== Homo sapiens ERICH1 – Glutamate-rich protein 1 ==

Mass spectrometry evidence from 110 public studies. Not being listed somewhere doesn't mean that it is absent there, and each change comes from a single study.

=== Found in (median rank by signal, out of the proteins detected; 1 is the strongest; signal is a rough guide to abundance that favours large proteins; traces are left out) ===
- HFFF-TERT fibroblasts (Homo sapiens with human cytomegalovirus)	#2500 of 7300 (1 study)
- SEM cells	#2800 of 8100 (1 study)
- HEK293 Flp-In cells	#2900 of 8400 (1 study)
- THP-1 macrophages (Homo sapiens with Vaccinia virus)	#2800 of 7200 (1 study)
- cultured breast cell line	#2800 of 6900 (1 study)
- KMS-34 cells	#2600 of 4700 (1 study)
- MEL202 R625G-DEG cells	#3600 of 7900 (1 study)
- SUM159PT cells	#3300 of 6400 (1 study)
- cardiac organoids	#3400 of 6600 (1 study)
- Flp-In 293 cells	#3700 of 7700 (1 study)
- foreskin fibroblasts	#4000 of 9000 (1 study)
- AML cells	#3200 of 5700 (1 study)
- KYSE-270 cells	#3900 of 8300 (1 study)
- Hs 578T cells	#3300 of 5500 (1 study)
- KBM-7 cells	#3800 of 7500 (1 study)
- BT-549 cells	#3200 of 4800 (1 study)
- MEG-01 cells	#4000 of 7400 (1 study)
- glioblastoma cells	#4000 of 7200 (1 study)
- HMy2.C1R cells	#4200 of 7700 (1 study)
- RC-K8 cells	#4300 of 7800 (1 study)
- CD8+ CAR-T cells	#3900 of 6400 (1 study)
- MM.1S cells	#4100 of 7000 (3 studies, 4000 to 4600)
- colorectal cancer organoids	#3900 of 6200 (1 study)
- HEK293 cells	#4400 of 7900 (10 studies, middle half 3600 to 4600)
- dermal microvascular endothelial cells	#4000 of 6500 (1 study)
- MCF-7 cells	#4200 of 7100 (2 studies, 3800 to 4600)
- KM12 cells	#4100 of 6700 (1 study)
- A549 cells	#4500 of 8000 (3 studies, 3900 to 5600)
- Flp-In T-REx 293 cells	#4600 of 8300 (1 study)
- HT-1080 cells	#4800 of 8900 (1 study)
- AMO-1 cells	#3700 of 5300 (1 study)
- mobilized peripheral blood CD34+ cells	#4600 of 8300 (1 study)
- embryonic stem cells	#4500 of 8000 (2 studies, 4400 to 4600)
- induced pluripotent stem cells	#4600 of 8000 (5 studies, 3500 to 6200)
- lymphoma cell lines	#4900 of 9100 (1 study)
- THP-1 cells	#4300 of 7100 (1 study)
- NCI-H929 cells	#4800 of 8500 (1 study)
- OPM-2 cells	#4700 of 8100 (1 study)
- JJN-3 cells	#4800 of 8400 (1 study)
- COR-L24 cells	#4900 of 8500 (1 study)
- HEK293T cells	#4500 of 7000 (8 studies, middle half 3800 to 4900)
- WM239A cells	#4500 of 7200 (1 study)
- fibroblasts (Homo sapiens with human cytomegalovirus)	#4400 of 6600 (1 study)
- kidney tubular epithelial cells	#5300 of 9200 (1 study)
- NALM-6 cells	#5000 of 8100 (1 study)
- SH-SY5Y cells	#5400 of 9400 (1 study)
- prostate cancer cells	#5500 of 9600 (1 study)
- Jurkat cells	#5000 of 7700 (5 studies, 4500 to 5400)
- fibroblasts (Homo sapiens with Human betaherpesvirus 5)	#4700 of 6900 (1 study)
- Ramos cells	#4700 of 6800 (1 study)
- HaCaT cells (Homo sapiens with Human alphaherpesvirus 1)	#4600 of 6600 (1 study)
- leukemic stem/progenitor cells	#5100 of 7800 (1 study)
- hESC-derived organoids	#4900 of 7200 (1 study)
- HaCaT cells	#5400 of 8400 (1 study)
- iPSC-derived dopaminergic neurons	#5600 of 8800 (1 study)
- T-ALL cells	#5200 of 7500 (1 study)
- K562 cells	#5500 of 8100 (3 studies, 5100 to 5600)
- iPSC-derived cardiomyocytes	#6400 of 11000 (1 study)
- KCNR cells	#5700 of 8700 (1 study)
- HCT116 cells	#5700 of 8300 (5 studies, 4700 to 5900)
- MDA-MB-468 cells	#6500 of 11000 (1 study)
- embryoid bodies	#6200 of 9500 (1 study)
- T-REx-293 cells	#6100 of 8900 (1 study)
- SK-MEL-28 cells	#6700 of 11000 (1 study)
- A375 cells	#6200 of 9000 (1 study)
- 1321N1 cells	#7200 of 11000 (1 study)
- LS180 cells	#7300 of 11000 (1 study)
- Huh7 cells	#7500 of 11000 (1 study)

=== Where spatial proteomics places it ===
- nucleus	NCI-H1568 cells, NCI-H1975 cells, NCI-H727 cells

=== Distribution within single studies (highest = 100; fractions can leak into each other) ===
- BT-549 cells 100, HCC1187 cells 69, MCF7 cells 48, HCC1569 cells 47, down to HCC70 cells 38
- CAL-51 cells 100, SUM149PT cells 94, HCC1143 cells 80, MCF7 cells 59, down to T47D cells 46
- BT-549 cells 100, MDA-MB-468 cells 72, HCC1937 cells 58, HCC1599 cells 53, down to MDA-MB-453 cells 42
- KYSE-270 cells 100, COR-L24 cells 91, SU.86.86 cells 26

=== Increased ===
- human induced pluripotent stem cells 201B7 vs human dermal fibroblasts HDF1388 in culture | iPSC 201B7 vs parental dermal fibroblasts | 5-fold (n=3)
- human PaTu-8902 pancreatic cancer cells | 500 nM brequinar (7 days) vs DMSO | 1.3-fold (n=3)
- human PaTu-8902 pancreatic cancer cells | 5 uM brequinar (7 days) vs DMSO | 1.7-fold (n=3)
- human SKOV3-IP1 ovarian cancer cells | 500 nM decitabine vs untreated | quantified only in decitabine (n=3)
- human U251 glioblastoma cells under continuous temozolomide treatment | temozolomide for 6 days vs untreated | 1.7-fold (n=5)
- human U251 glioblastoma cells under continuous temozolomide treatment | temozolomide for 10 days vs untreated | 1.5-fold (n=5)

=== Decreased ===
- 10-week cortical organoids differentiated from human induced pluripotent stem cells vs human induced pluripotent stem cells (UCLiOO017-A-1 line) | cortical organoids (IDMA medium) vs undifferentiated iPSCs | quantified only in iPSC (n=3)
- human HEK293T cells | MG132 vs DMSO in cysteine-free medium | 1.6-fold (n=4)
- induced hepatocytes differentiated from human iPSCs in culture vs human induced pluripotent stem cells | induced hepatocytes vs iPSCs, both control | 4.5-fold (n=5)
- H9 human embryonic stem cells differentiating into induced neurons by NGN2 induction | day 1 vs day 0 of neuronal differentiation | 2.3-fold (n=2)
- H9 human embryonic stem cells differentiating into induced neurons by NGN2 induction | day 2 vs day 0 of neuronal differentiation | 2.5-fold (n=2)
- H9 human embryonic stem cells differentiating into induced neurons by NGN2 induction | day 4 vs day 0 of neuronal differentiation | 2.3-fold (n=2)
- H9 human embryonic stem cells differentiating into induced neurons by NGN2 induction | day 6 vs day 0 of neuronal differentiation | 2.4-fold (n=2); this study has 3 more such comparisons
- human iPSC-derived cells carrying doxycycline-inducible NGN2, cultured feeder-free | day 7 of neuronal induction vs undifferentiated iPSCs | quantified only in iPSC (n=3)
- human iPSC-derived cells carrying doxycycline-inducible NGN2, cultured feeder-free | day 14 of neuronal induction vs undifferentiated iPSCs | 3.1-fold (n=3)
- human iPSC-derived cardiomyocytes | day 60 vs day 5 of maturation, wild type | 5.7-fold (n=3)
- human induced pluripotent stem cells differentiated into keratinocytes in culture | day 17 of differentiation vs day 0 | 1.7-fold (n=5)
- human KOLF2.1J iPSCs differentiated into neurons in culture | day 3 of neuronal differentiation vs undifferentiated iPSCs | 1.7-fold (n=5)
- human KOLF2.1J iPSCs differentiated into neurons in culture | day 10 of neuronal differentiation vs undifferentiated iPSCs | 4.3-fold (n=5)
- human KOLF2.1J iPSCs differentiated into neurons in culture | day 21 of neuronal differentiation vs undifferentiated iPSCs | quantified only in day 0 (n=5)
- human Ff-I01 iPSCs differentiated into hepatocyte-like cells in 2D culture | day 13 of differentiation vs day 0 iPSCs | 1.3-fold (n=3)
- human Ff-I01 iPSCs differentiated into hepatocyte-like cells in 2D culture | day 17 of differentiation vs day 0 iPSCs | 2.2-fold (n=2)
- human Ff-I01 iPSCs differentiated into hepatocyte-like cells in 2D culture | day 21 of differentiation vs day 0 iPSCs | 2.2-fold (n=3)
- human jejunal enteroids derived from adult stem cells | apical-out suspension culture vs Matrigel culture, both in differentiation medium for 6 days | 5.7-fold (n=4)
- human K029A melanoma cells | chronic BRAF-inhibitor resistant vs parental, both DMSO-treated | 2.1-fold (n=3)
- human K562 chronic myeloid leukemia cells and their imatinib-resistant derivative ImR | imatinib-resistant ImR vs parental K562, both drug-free | 1.4-fold (n=4)
- human ReNcell neural stem cells differentiated into neurons | day 3 vs day 0 of neuronal induction, 2D culture | 1.9-fold (n=2)
- human ReNcell neural stem cells differentiated into neurons | day 8 vs day 0 of neuronal induction, 2D culture | 1.9-fold (n=2)
- human ReNcell neural stem cells differentiated into neurons | day 18 vs day 0 of neuronal induction, 2D culture | 1.5-fold (n=2)
- in vitro differentiated human SGBS adipocytes | 10 µM TBBPA vs DMSO (8 days) | quantified only in DMSO 8 days (n=4)
- in vitro differentiated human SGBS adipocytes | 10 µM TCBPS vs DMSO (8 days) | quantified only in DMSO 8 days (n=4)

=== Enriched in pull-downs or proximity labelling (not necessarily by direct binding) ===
- streptavidin pull-downs of biotinylated proteins from human A549 cells expressing BRD9-TurboID vs streptavidin pull-downs of biotinylated proteins from human A549 cells expressing mCherry-TurboID | BRD9-TurboID vs mCherry-TurboID control | 5.4-fold (n=3)
- streptavidin BioID pull-downs from human HEK293 T-REx Flp-In cells | BirA*-ALKBH5 pull-down vs BirA* alone | quantified only in ALKBH5 bait (n=3)
- streptavidin pull-downs of biotinylated proteins from human HEK293 Flp-In T-REx cells expressing FLAG-TurboID constructs | full-length RNPS1-TurboID vs NLS-TurboID control | 2.1-fold (n=4)
- streptavidin pull-downs of biotinylated proteins from human RKO cells expressing TurboID-TRIM52 vs streptavidin pull-downs of biotinylated proteins from human RKO cells expressing TurboID-EGFP | TurboID-TRIM52 pull-down vs TurboID-EGFP pull-down, both with epoxomicin | quantified only in TRIM52 epoxomicin (n=3)

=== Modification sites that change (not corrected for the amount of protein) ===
- S238 phosphorylation (Q86X53): human SU-DHL-4 cells | additional 10% serum (10 min) vs untreated | 8-fold higher (n=4)
- S254 phosphorylation (Q86X53): washed blood platelets from healthy adult volunteers | CRP-XL (10 µg/ml, 5 min) vs resting | 1.7-fold lower (n=5)
- S254 phosphorylation (Q86X53): human HMEC-1 microvascular endothelial cells | calcium ionophore-derived EVs (30 min) vs PBS | 1.8-fold higher (n=3)
- S254 phosphorylation (Q86X53): human Jurkat T cells | activation for 6 h vs unstimulated | 2.2-fold lower (n=3)
- S254 phosphorylation (Q86X53): human skin-derived mast cells cultured from skin | SCF (30 min) vs untreated | 2.5-fold lower (n=3)
- S254 phosphorylation (Q86X53): human skin-derived mast cells cultured from foreskin tissue | SCF (30 min) vs untreated | 2.5-fold lower (n=3)